## PC 45:5

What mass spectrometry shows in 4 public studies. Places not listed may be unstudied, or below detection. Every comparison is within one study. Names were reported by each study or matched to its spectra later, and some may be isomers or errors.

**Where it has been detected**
- medulla (Mus musculus)	2 studies
- midbrain (Mus musculus)	2 studies
- pons (Mus musculus)	2 studies
- thalamus (Mus musculus)	2 studies
- testis (Mus musculus)	1 study
- sciatic nerve (Mus musculus)	1 study
- cerebellum (Mus musculus)	1 study
- hippocampus (Mus musculus)	1 study
- hypothalamus (Mus musculus)	1 study
- olfactory bulb (Mus musculus)	1 study
- basal ganglia (Mus musculus)	1 study

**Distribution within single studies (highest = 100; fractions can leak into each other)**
- Mus musculus: medulla 100, pons 88, thalamus 81, cerebellum 48, down to cerebral cortex 2

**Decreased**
- Fads2 knockout vs wild type [testis of 8-10 week old male C57BL/6J mice]: 12× (n=3)

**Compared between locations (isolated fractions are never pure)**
- cerebellum vs cerebral cortex [brain regions of 92-week-old wild-type C57BL/6N mice]: 11× higher (n=16)